**Sus scrofa XP_020934722.1 2-oxoglutarate dehydrogenase, mitochondrial isoform X3**

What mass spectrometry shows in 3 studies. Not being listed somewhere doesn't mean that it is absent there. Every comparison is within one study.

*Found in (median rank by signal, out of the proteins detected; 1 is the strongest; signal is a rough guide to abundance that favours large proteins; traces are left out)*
* skeletal muscle | rank 190 of 1800 (2 studies, 130 to 260)
* biceps femoris muscle | rank 160 of 910 (1 study)
* triceps brachii muscle | rank 190 of 950 (1 study)
* muscle satellite cells | rank 1000 of 2700 (1 study)

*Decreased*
* skeletal muscle of domestic pigs | DMD exon 52 deletion vs wild type, younger than 1 week | 1.9× (n=4)